lmnb1 Lamin B1 in Danio rerio

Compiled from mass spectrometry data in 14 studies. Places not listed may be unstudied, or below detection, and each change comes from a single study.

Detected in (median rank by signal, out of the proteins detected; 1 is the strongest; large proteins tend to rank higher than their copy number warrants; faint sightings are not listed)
  PAC2 cells  rank 140 of 6400 (1 study)
  atrium  rank 310 of 5300 (1 study)
  endothelial cells  rank 210 of 2000 (1 study)
  larva  rank 190 of 1300 (1 study)
  embryo  rank 290 of 2700 (2 studies, 180 to 400)
  ventricle  rank 410 of 5000 (1 study)
  eye  rank 360 of 2700 (1 study)
  sperm  rank 570 of 4700 (1 study)
  larval trunk  rank 680 of 5700 (1 study)
  tectum and habenula  rank 360 of 720 (1 study)
  liver  rank 1000 of 5200 (1 study)
  testis  rank 620 of 1100 (1 study)
  heart  rank 690 of 1200 (1 study)

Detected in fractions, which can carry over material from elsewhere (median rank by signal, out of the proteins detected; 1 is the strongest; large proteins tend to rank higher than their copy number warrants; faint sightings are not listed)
  retina photoreceptors, outer segments  rank 290 of 1000 (1 study)

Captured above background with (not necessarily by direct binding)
  BONCAT (DBCO-agarose click) pull-downs from whole zebrafish larvae | AHA-labeled (4 mM, 48 h) vs unlabeled control | 3.4x (n=3)